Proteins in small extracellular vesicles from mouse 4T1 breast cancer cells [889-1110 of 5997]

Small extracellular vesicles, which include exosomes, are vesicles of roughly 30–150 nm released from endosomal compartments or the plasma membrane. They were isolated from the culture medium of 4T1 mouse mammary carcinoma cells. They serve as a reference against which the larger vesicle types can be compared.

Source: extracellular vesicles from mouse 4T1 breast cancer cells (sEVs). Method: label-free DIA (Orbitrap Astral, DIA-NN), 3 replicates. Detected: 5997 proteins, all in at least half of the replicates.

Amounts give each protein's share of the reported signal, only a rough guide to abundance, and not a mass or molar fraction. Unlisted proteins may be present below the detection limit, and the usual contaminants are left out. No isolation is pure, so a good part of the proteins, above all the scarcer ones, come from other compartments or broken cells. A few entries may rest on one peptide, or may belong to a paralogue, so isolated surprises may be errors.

rank,symbol,description,share (ppm)
889,Dnm1l,Dynamin-1-like protein,140
890,Arl3,ADP-ribosylation factor-like protein 3,130
891,Epb41l1,Band 4.1-like protein 1,130
892,Ube2l3,Ubiquitin-conjugating enzyme E2 L3,130
893,Gng5,Guanine nucleotide-binding protein G(I)/G(S)/G(O) subunit gamma-5,130
894,Antxr2,Anthrax toxin receptor 2,130
895,Efnb2,Ephrin-B2,130
896,Jak1,Tyrosine-protein kinase JAK1,130
897,Ppib,Peptidyl-prolyl cis-trans isomerase B,130
898,Ptgs2,Prostaglandin G/H synthase 2,130
899,Eif3h,Eukaryotic translation initiation factor 3 subunit H,130
900,Lrrc57,Leucine-rich repeat-containing protein 57,130
901,Polr2b,DNA-directed RNA polymerase II subunit RPB2,130
902,Sfn,14-3-3 protein sigma,130
903,Ppp2r2a,Serine/threonine-protein phosphatase 2A 55 kDa regulatory subunit B alpha isoform,130
904,Tspan5,Tetraspanin-5,130
905,Prpf6,Pre-mRNA-processing factor 6,130
906,Camk2d,Calcium/calmodulin-dependent protein kinase type II subunit delta,130
907,Hmgb2,High mobility group protein B2,130
908,Zdhhc5,Palmitoyltransferase ZDHHC5,130
909,Dnpep,Aspartyl aminopeptidase,130
910,Tm9sf3,Transmembrane 9 superfamily member 3,130
911,Rps21,Small ribosomal subunit protein eS21,130
912,Cpne1,Copine-1,130
913,Vti1b,Vesicle transport through interaction with t-SNAREs homolog 1B,130
914,Prdx5,"Peroxiredoxin-5, mitochondrial",130
915,Snx2,Sorting nexin-2,130
916,Ncs1,Neuronal calcium sensor 1,130
917,Stx12,Syntaxin-12,130
918,Anapc5,Anaphase-promoting complex subunit 5,130
919,Trim14,Tripartite motif-containing protein 14,130
920,Nap1l4,Nucleosome assembly protein 1-like 4,130
921,Endod1,Endonuclease domain-containing 1 protein,130
922,Thoc2,THO complex subunit 2,130
923,Lamc2,Laminin subunit gamma-2,130
924,Arhgef38,Rho guanine nucleotide exchange factor 38,130
925,Ugdh,UDP-glucose 6-dehydrogenase,130
926,Gart,Trifunctional purine biosynthetic protein adenosine-3,130
927,Slc4a11,Solute carrier family 4 member 11,130
928,Palm,Paralemmin-1,130
929,Rcc1,Regulator of chromosome condensation,130
930,Cand1,Cullin-associated NEDD8-dissociated protein 1,130
931,Psmd8,26S proteasome non-ATPase regulatory subunit 8,130
932,Trim47,E3 ubiquitin-protein ligase TRIM47,130
933,Slc39a6,Zinc transporter ZIP6,130
934,Xpnpep1,Xaa-Pro aminopeptidase 1,130
935,Tubgcp2,Gamma-tubulin complex component 2,130
936,Eml2,Echinoderm microtubule-associated protein-like 2,130
937,Nck2,Cytoplasmic protein NCK2,120
938,Upf1,Regulator of nonsense transcripts 1,120
939,Ctbp2,C-terminal-binding protein 2,120
940,Synj2bp,Synaptojanin-2-binding protein,120
941,Glrx3,Glutaredoxin-3,120
942,Fbxo2,F-box only protein 2,120
943,Qars1,Glutamine--tRNA ligase,120
944,Kif23,Kinesin-like protein KIF23,120
945,Impdh2,Inosine-5'-monophosphate dehydrogenase 2,120
946,Prpf40a,Pre-mRNA-processing factor 40 homolog A,120
947,Igf1r,Insulin-like growth factor 1 receptor,120
948,Csnk2b,Casein kinase II subunit beta,120
949,Oxsr1,Serine/threonine-protein kinase OSR1,120
950,Large2,Xylosyl- and glucuronyltransferase LARGE2,120
951,Tes,Testin,120
952,Hsph1,Heat shock protein 105 kDa,120
953,Atp6v1b2,"V-type proton ATPase subunit B, brain isoform",120
954,Adam17,Disintegrin and metalloproteinase domain-containing protein 17,120
955,Stmn1,Stathmin,120
956,Krt19,"Keratin, type I cytoskeletal 19",120
957,Smad3,Mothers against decapentaplegic homolog 3,120
958,Tmed5,Transmembrane emp24 domain-containing protein 5,120
959,Gapvd1,GTPase-activating protein and VPS9 domain-containing protein 1,120
960,Dync1li1,Cytoplasmic dynein 1 light intermediate chain 1,120
961,Mybbp1a,Myb-binding protein 1A,120
962,Afdn,Afadin,120
963,Nop56,Nucleolar protein 56,120
964,Mark2,Serine/threonine-protein kinase MARK2,120
965,Rps24,Small ribosomal subunit protein eS24,120
966,Eif4a3,Eukaryotic initiation factor 4A-III,120
967,Ston1,Stonin-1,120
968,Akr1a1,Aldo-keto reductase family 1 member A1,120
969,Scamp4,Secretory carrier-associated membrane protein 4,120
970,Csnk1a1,Casein kinase I isoform alpha,120
971,Trpv4,Transient receptor potential cation channel subfamily V member 4,120
972,Tsku,Tsukushi,120
973,Myo1e,Unconventional myosin-Ie,120
974,Frmd8,FERM domain-containing protein 8,120
975,Wdr26,WD repeat-containing protein 26,120
976,Eno3,Beta-enolase,120
977,Itm2c,Integral membrane protein 2C,120
978,Rps26,Small ribosomal subunit protein eS26,120
979,Etf1,Eukaryotic peptide chain release factor subunit 1,120
980,Hpcal1,Hippocalcin-like protein 1,120
981,Cpb2,Carboxypeptidase B2,120
982,Tubgcp3,Gamma-tubulin complex component 3,120
983,Atp6v1a,V-type proton ATPase catalytic subunit A,120
984,Ssr1,Translocon-associated protein subunit alpha,120
985,Eif2s1,Eukaryotic translation initiation factor 2 subunit 1,120
986,Snrpd1,Small nuclear ribonucleoprotein Sm D1,120
987,Mapk1,Mitogen-activated protein kinase 1,120
988,Eif4g1,Eukaryotic translation initiation factor 4 gamma 1,120
989,Usp9x,Ubiquitin carboxyl-terminal hydrolase 9X,120
990,Tmem132a,Transmembrane protein 132A,110
991,Wars1,"Tryptophan--tRNA ligase, cytoplasmic",110
992,Ppp3ca,Protein phosphatase 3 catalytic subunit alpha,110
993,Eps8l2,Epidermal growth factor receptor kinase substrate 8-like protein 2,110
994,Ube2n,Ubiquitin-conjugating enzyme E2 N,110
995,Gjb3,Gap junction beta-3 protein,110
996,Dnmbp,Dynamin-binding protein,110
997,Cap1,Adenylyl cyclase-associated protein 1,110
998,Il1rap,Interleukin-1 receptor accessory protein,110
999,Blmh,Bleomycin hydrolase,110
1000,Pi4ka,Phosphatidylinositol 4-kinase alpha,110
1001,Tgm2,Protein-glutamine gamma-glutamyltransferase 2,110
1002,Chmp2b,Charged multivesicular body protein 2b,110
1003,Lama3,Laminin subunit alpha-3,110
1004,Tigit,T-cell immunoreceptor with Ig and ITIM domains,110
1005,Hnrnph1,Heterogeneous nuclear ribonucleoprotein H,110
1006,Gca,Grancalcin,110
1007,Slc20a1,Sodium-dependent phosphate transporter 1,110
1008,Tardbp,TAR DNA-binding protein 43,110
1009,Mcm4,DNA replication licensing factor MCM4,110
1010,Epha1,Ephrin type-A receptor 1,110
1011,Gipc1,PDZ domain-containing protein GIPC1,110
1012,Tmem106b,Transmembrane protein 106B,110
1013,Col8a1,Collagen alpha-1(VIII) chain,110
1014,Lum,Lumican,110
1015,Rps7,Small ribosomal subunit protein eS7,110
1016,Ctsb,Cathepsin B,110
1017,Ntn1,Netrin-1,110
1018,Nfix,Nuclear factor 1 X-type,110
1019,Psmd5,26S proteasome non-ATPase regulatory subunit 5,110
1020,Rasa2,Ras GTPase-activating protein 2,110
1021,Gps1,COP9 signalosome complex subunit 1,110
1022,Notch1,Neurogenic locus notch homolog protein 1,110
1023,Ecsit,"Evolutionarily conserved signaling intermediate in Toll pathway, mitochondrial",110
1024,Eif5,Eukaryotic translation initiation factor 5,110
1025,Myo1b,Unconventional myosin-Ib,110
1026,Actbl2,Beta-actin-like protein 2,110
1027,Bzw1,eIF5-mimic protein 2,110
1028,Hnrnpl,Heterogeneous nuclear ribonucleoprotein L,110
1029,Nop2,28S rRNA (cytosine-C(5))-methyltransferase,110
1030,Sms,Spermine synthase,110
1031,Ubl3,Ubiquitin-like protein 3,110
1032,Rnf157,E3 ubiquitin ligase Rnf157,110
1033,Pttg1ip,Pituitary tumor-transforming gene 1 protein-interacting protein,110
1034,Zc3hav1,Zinc finger CCCH-type antiviral protein 1,110
1035,Vcam1,Vascular cell adhesion protein 1,110
1036,Ece1,Endothelin-converting enzyme 1,110
1037,Ltbp1,Latent-transforming growth factor beta-binding protein 1,110
1038,Spr,Sepiapterin reductase,110
1039,Ace,Angiotensin-converting enzyme,110
1040,Cnnm4,Metal transporter CNNM4,110
1041,Stxbp2,Syntaxin-binding protein 2,110
1042,Ptk2,Focal adhesion kinase 1,110
1043,Rbm39,RNA-binding protein 39,110
1044,Banf1,Barrier-to-autointegration factor,110
1045,Septin9,Septin-9,110
1046,Taok1,Serine/threonine-protein kinase TAO1,110
1047,Notch2,Neurogenic locus notch homolog protein 2,110
1048,Prkaa1,5'-AMP-activated protein kinase catalytic subunit alpha-1,110
1049,Myh10,Myosin-10,110
1050,Epb41l5,Band 4.1-like protein 5,110
1051,Pdcd10,Programmed cell death protein 10,110
1052,Rps6ka3,Ribosomal protein S6 kinase alpha-3,110
1053,Ndrg1,Protein NDRG1,110
1054,Rtcb,RNA-splicing ligase RtcB homolog,110
1055,Hspa13,Heat shock 70 kDa protein 13,110
1056,Ykt6,Synaptobrevin homolog YKT6,110
1057,Shmt1,"Serine hydroxymethyltransferase, cytosolic",110
1058,Rai14,Ankycorbin,110
1059,Slc38a1,Sodium-coupled neutral amino acid symporter 1,110
1060,Psap,Prosaposin,110
1061,Mbtps1,Membrane-bound transcription factor site-1 protease,110
1062,Slc12a9,Solute carrier family 12 member 9,100
1063,Stk24,Serine/threonine-protein kinase 24,100
1064,Tnpo1,Transportin-1,100
1065,Pls3,Plastin-3,100
1066,Pdia6,Protein disulfide-isomerase A6,100
1067,Ephx2,Bifunctional epoxide hydrolase 2,100
1068,Gng2,Guanine nucleotide-binding protein G(I)/G(S)/G(O) subunit gamma-2,100
1069,Mcm3,DNA replication licensing factor MCM3,100
1070,Samhd1,Deoxynucleoside triphosphate triphosphohydrolase SAMHD1,100
1071,Tjp1,Tight junction protein 1,100
1072,Nup62,Nuclear pore glycoprotein p62,100
1073,Ptgs1,Prostaglandin G/H synthase 1,100
1074,Ranbp1,Ran-specific GTPase-activating protein,100
1075,Chmp7,Charged multivesicular body protein 7,100
1076,Ass1,Argininosuccinate synthase,100
1077,Srp14,Signal recognition particle 14 kDa protein,100
1078,Colgalt1,Procollagen galactosyltransferase 1,100
1079,Col6a1,Collagen alpha-1(VI) chain,100
1080,Bdkrb2,B2 bradykinin receptor,100
1081,Nkain1,Sodium/potassium-transporting ATPase subunit beta-1-interacting protein 1,100
1082,Trip10,Cdc42-interacting protein 4,100
1083,Csnk2a2,Casein kinase II subunit alpha',100
1084,Gpx4,Phospholipid hydroperoxide glutathione peroxidase GPX4,100
1085,Slk,STE20-like serine/threonine-protein kinase,100
1086,Gfpt1,Glutamine--fructose-6-phosphate aminotransferase [isomerizing] 1,100
1087,Ptpn23,Tyrosine-protein phosphatase non-receptor type 23,100
1088,Wdr77,Methylosome protein WDR77,100
1089,Cyb5b,Cytochrome b5 type B,100
1090,Psme1,Proteasome activator complex subunit 1,100
1091,Stam,Signal transducing adapter molecule 1,100
1092,Sec23b,Protein transport protein Sec23B,100
1093,Bzw2,eIF5-mimic protein 1,100
1094,Chka,Choline kinase alpha,100
1095,Rab9a,Ras-related protein Rab-9A,100
1096,Tenm4,Teneurin-4,100
1097,Mtpn,Myotrophin,100
1098,Cbr1,Carbonyl reductase [NADPH] 1,100
1099,Plxnb1,Plexin-B1,100
1100,Rhob,Rho-related GTP-binding protein RhoB,100
1101,Pura,Transcriptional activator protein Pur-alpha,100
1102,Psmd1,26S proteasome non-ATPase regulatory subunit 1,100
1103,Mcm6,DNA replication licensing factor MCM6,100
1104,Areg,Amphiregulin,100
1105,Serpine2,Glia-derived nexin,100
1106,Arf5,ADP-ribosylation factor 5,100
1107,Cep57,Centrosomal protein of 57 kDa,100
1108,Gsta4,Glutathione S-transferase A4,99
1109,Cttn,Src substrate cortactin,99
1110,Copb1,Coatomer subunit beta,99